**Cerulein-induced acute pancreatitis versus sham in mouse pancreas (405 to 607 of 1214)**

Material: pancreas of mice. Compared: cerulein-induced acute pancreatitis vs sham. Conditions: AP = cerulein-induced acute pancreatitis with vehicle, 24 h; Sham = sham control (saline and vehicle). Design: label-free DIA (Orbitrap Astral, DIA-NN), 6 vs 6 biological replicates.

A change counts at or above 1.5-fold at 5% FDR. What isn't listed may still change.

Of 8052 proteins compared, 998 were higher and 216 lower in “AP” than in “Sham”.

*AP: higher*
  Spink1 (Serine protease inhibitor Kazal-type 1) [P09036]	2.9-fold
  Pamr1 (Inactive serine protease PAMR1) [Q8BU25]	2.8-fold
  Abhd4 ((Lyso)-N-acylphosphatidylethanolamine lipase) [Q8VD66]	2.8-fold
  Apoa2 (Apolipoprotein A-II) [P09813]	2.8-fold
  Ftl1 (Ferritin light chain 1) [P29391]	2.8-fold
  Nckap1l (Nck-associated protein 1-like) [Q8K1X4]	2.8-fold
  Krt20 (Keratin, type I cytoskeletal 20) [Q9D312]	2.8-fold
  Retnlg (Resistin-like gamma) [Q8K426]	2.8-fold
  Inhca (Inhibitor of carbonic anhydrase) [Q9DBD0]	2.8-fold
  F10 (Coagulation factor X) [O88947]	2.8-fold
  C6 (Complement component C6) [E9Q6D8]	2.8-fold
  Plin2 (Perilipin-2) [P43883]	2.8-fold
  Nupr1 (Nuclear protein 1) [Q9WTK0]	2.8-fold
  Igkv1-117 (Immunoglobulin kappa variable 1-117) [A0A140T8M0]	2.8-fold
  Cd68 (Macrosialin) [P31996]	2.8-fold
  Evl (Ena/VASP-like protein) [P70429]	2.8-fold
  Tapbp (Tapasin) [Q9R233]	2.8-fold
  Serpina1d (Alpha-1-antitrypsin 1-4) [Q00897]	2.8-fold
  Sting1 (Stimulator of interferon genes protein) [Q3TBT3]	2.8-fold
  Tap1 (Antigen peptide transporter 1) [P21958]	2.8-fold
  Serping1 (Plasma protease C1 inhibitor) [P97290]	2.8-fold
  Ighg3 (Immunoglobulin heavy constant gamma 3) [A0A1Y7VJN6]	2.8-fold
  Ttr (Transthyretin) [P07309]	2.7-fold
  Afm (Afamin) [O89020]	2.7-fold
  Ifitm3 (Interferon-induced transmembrane protein 3) [Q9CQW9]	2.7-fold
  Serpina3m (Serine protease inhibitor A3M) [Q03734]	2.7-fold
  Ces1c (Carboxylesterase 1C) [P23953]	2.7-fold
  Sdcbp (Syntenin-1) [O08992]	2.7-fold
  Fstl1 (Follistatin-related protein 1) [Q62356]	2.7-fold
  Myo1g (Unconventional myosin-Ig) [Q5SUA5]	2.7-fold
  Aldh1a2 (Retinal dehydrogenase 2) [Q62148]	2.7-fold
  Serpind1 (Heparin cofactor 2) [P49182]	2.7-fold
  Parp3 (Protein mono-ADP-ribosyltransferase PARP3) [Q3ULW8]	2.7-fold
  Tmsb4x (Thymosin beta-4) [P20065]	2.7-fold
  Cfi (Complement factor I) [Q61129]	2.7-fold
  Cpb2 (Carboxypeptidase B2) [Q9JHH6]	2.7-fold
  Sash3 (SAM and SH3 domain-containing protein 3) [Q8K352]	2.7-fold
  Irf9 (Interferon regulatory factor 9) [Q61179]	2.7-fold
  Apbb1ip (Amyloid beta A4 precursor protein-binding family B member 1-interacting protein) [Q8R5A3]	2.7-fold
  Hmgcs2 (Hydroxymethylglutaryl-CoA synthase, mitochondrial) [P54869]	2.7-fold
  Apoe (Apolipoprotein E) [P08226]	2.7-fold
  Apoh (Beta-2-glycoprotein 1) [Q01339]	2.7-fold
  Hk3 (Hexokinase-3) [Q3TRM8]	2.7-fold
  Cfh (Complement factor H) [P06909]	2.7-fold
  Psmb10 (Proteasome subunit beta type-10) [O35955]	2.7-fold
  Efemp2 (EGF-containing fibulin-like extracellular matrix protein 2) [Q9WVJ9]	2.7-fold
  Rassf2 (Ras association domain-containing protein 2) [Q8BMS9]	2.7-fold
  H2-K1 (H-2 class I histocompatibility antigen, K-B alpha chain) [P01901]	2.7-fold
  Txnip (Thioredoxin-interacting protein) [Q8BG60]	2.6-fold
  Apoc3 (Apolipoprotein C-III) [P33622]	2.6-fold
  Hmgcs1 (Hydroxymethylglutaryl-CoA synthase, cytoplasmic) [Q8JZK9]	2.6-fold
  Mug1 (Murinoglobulin-1) [P28665]	2.6-fold
  Map3k6 (Mitogen-activated protein kinase kinase kinase 6) [Q9WTR2]	2.6-fold
  Trex1 (Three-prime repair exonuclease 1) [Q91XB0]	2.6-fold
  Unc93b1 (Protein unc-93 homolog B1) [Q8VCW4]	2.6-fold
  Clic1 (Chloride intracellular channel protein 1) [Q9Z1Q5]	2.6-fold
  Cda (Cytidine deaminase) [P56389]	2.6-fold
  Procr (Endothelial protein C receptor) [Q64695]	2.6-fold
  Syk (Tyrosine-protein kinase SYK) [P48025]	2.6-fold
  Glipr2 (Golgi-associated plant pathogenesis-related protein 1) [Q9CYL5]	2.6-fold
  Rasa4 (Ras GTPase-activating protein 4) [Q6PFQ7]	2.6-fold
  Proc (Vitamin K-dependent protein C) [P33587]	2.6-fold
  P06344 (H-2 class II histocompatibility antigen, A-U beta chain)	2.6-fold
  Plscr1 (Phospholipid scramblase 1) [Q9JJ00]	2.6-fold
  Arhgap25 (Rho GTPase-activating protein 25) [Q8BYW1]	2.6-fold
  Rab11fip5 (Rab11 family-interacting protein 5) [Q8R361]	2.6-fold
  Tmc5 (Transmembrane channel-like protein 5) [Q32NZ6]	2.6-fold
  Relb (Transcription factor RelB) [Q04863]	2.6-fold
  Cp (Ceruloplasmin) [Q61147]	2.5-fold
  Krt19 (Keratin, type I cytoskeletal 19) [P19001]	2.5-fold
  Tmem106a (Transmembrane protein 106A) [Q8VC04]	2.5-fold
  Vav1 (Proto-oncogene vav) [P27870]	2.5-fold
  Pld4 (5'-3' exonuclease PLD4) [Q8BG07]	2.5-fold
  Smoc1 (SPARC-related modular calcium-binding protein 1) [Q8BLY1]	2.5-fold
  C3 (Complement C3) [P01027]	2.5-fold
  Serpinc1 (Antithrombin-III) [P32261]	2.5-fold
  Ighv7-1 (Immunoglobulin heavy variable 7-1) [A0A075B5S2]	2.5-fold
  Nmi (N-myc-interactor) [O35309]	2.5-fold
  Gpld1 (Phosphatidylinositol-glycan-specific phospholipase D) [O70362]	2.5-fold
  Lipa (Lysosomal acid lipase/cholesteryl ester hydrolase) [Q9Z0M5]	2.5-fold
  Aif1 (Allograft inflammatory factor 1) [O70200]	2.5-fold
  Masp1 (Mannan-binding lectin serine protease 1) [P98064]	2.5-fold
  Ighg2b (Immunoglobulin heavy constant gamma 2B) [P01867]	2.5-fold
  C7 (Complement component C7) [D3YXF5]	2.5-fold
  Ecm1 (Extracellular matrix protein 1) [Q61508]	2.5-fold
  Igkv12-46 (Immunoglobulin kappa variable 12-46) [A0A140T8P6]	2.5-fold
  Pglyrp2 (N-acetylmuramoyl-L-alanine amidase) [Q8VCS0]	2.5-fold
  Ang (Angiogenin) [P21570]	2.5-fold
  Twf2 (Twinfilin-2) [Q9Z0P5]	2.5-fold
  Mug2 (Murinoglobulin-2) [P28666]	2.5-fold
  Reg3b (Regenerating islet-derived protein 3-beta) [P35230]	2.4-fold
  Ighv1-82 (Immunoglobulin heavy variable 1-82) [A0A0B4J1J7]	2.4-fold
  Dok3 (Docking protein 3) [Q9QZK7]	2.4-fold
  Rnase4 (Ribonuclease 4) [Q9JJH1]	2.4-fold
  Gclc (Glutamate--cysteine ligase catalytic subunit) [P97494]	2.4-fold
  Sp100 (Nuclear autoantigen Sp-100) [O35892]	2.4-fold
  Ifi204 (Interferon-activable protein 204) [P0DOV2]	2.4-fold
  Eln (Elastin) [P54320]	2.4-fold
  Hspbap1 (HSPB1-associated protein 1) [Q8BK58]	2.4-fold
  Klkb1 (Plasma kallikrein) [P26262]	2.4-fold
  Fermt3 (Fermitin family homolog 3) [Q8K1B8]	2.4-fold
  Rcsd1 (CapZ-interacting protein) [Q3UZA1]	2.4-fold
  Wipf1 (WAS/WASL-interacting protein family member 1) [Q8K1I7]	2.4-fold
  Cd48 (CD48 antigen) [P18181]	2.4-fold
  Mbl1 (Mannose-binding protein A) [P39039]	2.4-fold
  Ighv10-1 (Immunoglobulin heavy variable 10-1) [A0A0B4J1J6]	2.4-fold
  Capg (Macrophage-capping protein) [P24452]	2.4-fold
  Rbp4 (Retinol-binding protein 4) [Q00724]	2.4-fold
  Igkv6-23 (Immunoglobulin kappa variable 6-23) [A0A140T8N5]	2.4-fold
  Adgre5 (Adhesion G protein-coupled receptor E5) [Q9Z0M6]	2.4-fold
  Tf (Serotransferrin) [Q921I1]	2.4-fold
  Sh3kbp1 (SH3 domain-containing kinase-binding protein 1) [Q8R550]	2.4-fold
  Clec2d (C-type lectin domain family 2 member D) [Q91V08]	2.4-fold
  Plekho2 (Pleckstrin homology domain-containing family O member 2) [Q8K124]	2.4-fold
  Cfhr4 (Complement factor H-related 4) [E9Q8B5]	2.4-fold
  Thrsp (Thyroid hormone-inducible hepatic protein) [Q62264]	2.4-fold
  Eppk1 (Epiplakin) [Q8R0W0]	2.4-fold
  H2-Ab1 (H-2 class II histocompatibility antigen, A-D beta chain) [P01921]	2.4-fold
  Sirpa (Tyrosine-protein phosphatase non-receptor type substrate 1) [P97797]	2.4-fold
  Oas1a (2'-5'-oligoadenylate synthase 1A) [P11928]	2.4-fold
  Stmn1 (Stathmin) [P54227]	2.4-fold
  Spp2 (Secreted phosphoprotein 24) [Q8K1I3]	2.4-fold
  Psmb8 (Proteasome subunit beta type-8) [P28063]	2.4-fold
  Mndal (Myeloid cell nuclear differentiation antigen-like protein) [D0QMC3]	2.4-fold
  Marco (Macrophage receptor MARCO) [Q60754]	2.4-fold
  C4bpa (C4b-binding protein) [P08607]	2.3-fold
  H2-Q7 (H-2 class I histocompatibility antigen, Q7 alpha chain) [P14429]	2.3-fold
  Hexb (Beta-hexosaminidase subunit beta) [P20060]	2.3-fold
  Myadm (Myeloid-associated differentiation marker) [O35682]	2.3-fold
  Ighg2c (Immunoglobulin heavy constant gamma 2C) [F6TQW2]	2.3-fold
  Oasl1 (2'-5'-oligoadenylate synthase-like protein 1) [Q8VI94]	2.3-fold
  Aldh3b1 (Aldehyde dehydrogenase family 3 member B1) [Q80VQ0]	2.3-fold
  P2rx7 (P2X purinoceptor 7) [Q9Z1M0]	2.3-fold
  Fbln2 (Fibulin-2) [P37889]	2.3-fold
  Ceacam1 (Cell adhesion molecule CEACAM1) [P31809]	2.3-fold
  Prss1l (trypsin) [Q792Y9]	2.3-fold
  Ambp (Protein AMBP) [Q07456]	2.3-fold
  Col28a1 (Collagen alpha-1(XXVIII) chain) [Q2UY11]	2.3-fold
  Pdpn (Podoplanin) [Q62011]	2.3-fold
  Ankrd10 (Ankyrin repeat domain-containing protein 10) [Q99LW0]	2.3-fold
  Mical1 ([F-actin]-monooxygenase MICAL1) [Q8VDP3]	2.3-fold
  Marcksl1 (MARCKS-related protein) [P28667]	2.3-fold
  Oga (Protein O-GlcNAcase) [Q9EQQ9]	2.3-fold
  H2-L (H-2 class I histocompatibility antigen, L-D alpha chain) [P01897]	2.3-fold
  Ces1b (Carboxylic ester hydrolase) [D3Z5G7]	2.3-fold
  Vsir (V-type immunoglobulin domain-containing suppressor of T-cell activation) [Q9D659]	2.3-fold
  Lamb3 (Laminin subunit beta-3) [Q61087]	2.3-fold
  Mfsd10 (Major facilitator superfamily domain-containing protein 10) [Q9D2V8]	2.3-fold
  Tap2 (Antigen peptide transporter 2) [P36371]	2.3-fold
  Mvp (Major vault protein) [Q9EQK5]	2.3-fold
  Gas7 (Growth arrest-specific protein 7) [Q60780]	2.3-fold
  Pigu (GPI-anchor transamidase component PIGU) [Q8K358]	2.3-fold
  Sema3c (Semaphorin-3C) [Q62181]	2.2-fold
  Tlr2 (Toll-like receptor 2) [Q9QUN7]	2.2-fold
  Gsdmd (Gasdermin-D) [Q9D8T2]	2.2-fold
  Cyp2e1 (Cytochrome P450 2E1) [Q05421]	2.2-fold
  Igkv14-111 (Immunoglobulin kappa variable 14-111) [A0A140T8P9]	2.2-fold
  Mgam (Sucrase-isomaltase, intestinal) [A0A571BF69]	2.2-fold
  Dock8 (Dedicator of cytokinesis protein 8) [Q8C147]	2.2-fold
  Casp1 (Caspase-1) [P29452]	2.2-fold

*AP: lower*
  Slc4a2 (Anion exchange protein 2) [P13808]	1.6-fold
  Lyrm7 (Complex III assembly factor LYRM7) [Q9DA03]	1.5-fold
  Slc1a4 (Neutral amino acid transporter A) [O35874]	1.5-fold
  Sel1l (Protein sel-1 homolog 1) [Q9Z2G6]	1.5-fold
  Mavs (Mitochondrial antiviral-signaling protein) [Q8VCF0]	1.5-fold
  Brsk2 (Serine/threonine-protein kinase BRSK2) [Q69Z98]	1.5-fold
  Dctn2 (Dynactin subunit 2) [Q99KJ8]	1.5-fold
  Coa3 (Cytochrome c oxidase assembly factor 3 homolog, mitochondrial) [Q9D2R6]	1.5-fold
  Tpd52l1 (Tumor protein D53) [O54818]	1.5-fold
  Lmtk2 (Serine/threonine-protein kinase LMTK2) [Q3TYD6]	1.5-fold
  Dpm3 (Dolichol-phosphate mannosyltransferase subunit 3) [Q9D1Q4]	1.5-fold
  Cox5a (Cytochrome c oxidase subunit 5A, mitochondrial) [P12787]	1.5-fold
  Iscu (Iron-sulfur cluster assembly enzyme ISCU) [Q9D7P6]	1.5-fold
  Rwdd1 (RWD domain-containing protein 1) [Q9CQK7]	1.5-fold
  Vps37c (Vacuolar protein sorting-associated protein 37C) [Q8R105]	1.5-fold
  Fam174b (Membrane protein FAM174B) [Q8K064]	1.5-fold
  Calu (Calumenin) [O35887]	1.5-fold
  Tspan31 (Tetraspanin-31) [Q9CQ88]	1.5-fold
  Nfu1 (NFU1 iron-sulfur cluster scaffold homolog, mitochondrial) [Q9QZ23]	1.5-fold
  B4galt4 (Beta-1,4-galactosyltransferase 4) [Q9JJ04]	1.5-fold
  Bckdha (2-oxoisovalerate dehydrogenase subunit alpha, mitochondrial) [P50136]	1.5-fold
  Ggt1 (Glutathione hydrolase 1 proenzyme) [Q60928]	1.5-fold
  Fhip2a (FHF complex subunit HOOK interacting protein 2A) [Q8CDM8]	1.5-fold
  Mapda (N6-Methyl-AMP deaminase) [Q80SY6]	1.5-fold
  Tex2 (Testis-expressed protein 2) [Q6ZPJ0]	1.5-fold
  Atg4a (Cysteine protease ATG4A) [Q8C9S8]	1.5-fold
  Ttpa (Alpha-tocopherol transfer protein) [Q8BWP5]	1.5-fold
  Tbc1d8b (TBC1 domain family member 8B) [A3KGB4]	1.5-fold
  Fn3k (Fructosamine-3-kinase) [Q9ER35]	1.5-fold
  Tars3 (Threonine--tRNA ligase 2, cytoplasmic) [Q8BLY2]	1.5-fold
  Sumo1 (Small ubiquitin-related modifier 1) [P63166]	1.5-fold
  Zfand2b (AN1-type zinc finger protein 2B) [Q91X58]	1.5-fold
  Cdc123 (Translation initiation factor eIF2 assembly protein) [Q8CII2]	1.5-fold
  Pbld2 (Phenazine biosynthesis-like domain-containing protein 2) [Q9CXN7]	1.5-fold
  Mmut (Methylmalonyl-CoA mutase, mitochondrial) [P16332]	1.5-fold
  Blzf1 (Golgin-45) [Q8R2X8]	1.5-fold
  Cnnm4 (Metal transporter CNNM4) [Q69ZF7]	1.5-fold
  Krtcap3 (Keratinocyte-associated protein 3) [Q8K177]	1.5-fold
  Acot11 (Acyl-coenzyme A thioesterase 11) [Q8VHQ9]	1.5-fold
  Dnajc30 (DnaJ homolog subfamily C member 30, mitochondrial) [P59041]	1.5-fold
  Rplp1 (Large ribosomal subunit protein P1) [P47955]	1.5-fold
  Gfm2 (Ribosome-releasing factor 2, mitochondrial) [Q8R2Q4]	1.5-fold
  Tank (TRAF family member-associated NF-kappa-B activator) [P70347]	1.5-fold